**TG 16:0_16:0_20:4**

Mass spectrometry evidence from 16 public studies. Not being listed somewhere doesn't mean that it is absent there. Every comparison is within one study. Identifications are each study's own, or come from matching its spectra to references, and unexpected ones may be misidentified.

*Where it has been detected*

- basal ganglia (Mus musculus): 2 studies
- cerebellum (Mus musculus): 2 studies
- cerebral cortex (Mus musculus): 2 studies
- hippocampus (Mus musculus): 2 studies
- hypothalamus (Mus musculus): 2 studies
- medulla (Mus musculus): 2 studies
- midbrain (Mus musculus): 2 studies
- olfactory bulb (Mus musculus): 2 studies
- pons (Mus musculus): 2 studies
- thalamus (Mus musculus): 2 studies
- whole body (Haemonchus contortus): 1 study
- subcutaneous adipose tissue (Homo sapiens): 1 study
- visceral adipose tissue (Homo sapiens): 1 study
- bone (Homo sapiens): 1 study
- HCT116 spheroids (Homo sapiens): 1 study
- HT-29 spheroids (Homo sapiens): 1 study
- U2OS cells (Homo sapiens): 1 study
- blood plasma (Homo sapiens): 1 study
- retina (Mus musculus): 1 study
- lung (Mus musculus): 1 study
- lung (Mus musculus with Mycobacterium tuberculosis): 1 study
- blood plasma (Mus musculus): 1 study
- CD8+ T cells (Mus musculus): 1 study
- bone marrow-derived macrophages (Mus musculus): 1 study
- blood plasma (Rattus norvegicus): 1 study

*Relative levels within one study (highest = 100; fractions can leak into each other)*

- Mus musculus: olfactory bulb 100, hypothalamus 81, cerebral cortex 80, basal ganglia 75, down to cerebellum 26

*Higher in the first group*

- bone marrow-derived macrophages from mice; LPS plus IFNγ vs untreated: 2.4-fold (n=4)
- human feces; colorectal cancer vs healthy controls: 6.7-fold (n=30)
- lung of adult female BALB/c mice; 12 weeks after Mycobacterium tuberculosis infection vs uninfected: 1.5-fold (n=5)
- human MiaPaCa-2 pancreatic cancer cells; mFOLFIRINOX for 24 h vs vehicle: 3.6-fold (n=3)
- subcutaneous white adipose tissue pools from humans; obese vs lean, subcutaneous depot: 2.4-fold (n=3)
- human U2OS osteosarcoma cells expressing Dmr-PERK; dimerizer (8 h) vs untreated: 2.2-fold (n=3)
- human U2OS osteosarcoma cells expressing Dmr-PERK; dimerizer (24 h) vs untreated: 4.3-fold (n=3)

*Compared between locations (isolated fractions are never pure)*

- brain regions of 92-week-old wild-type C57BL/6N mice; cerebellum vs cerebral cortex: 3.7-fold lower (n=16)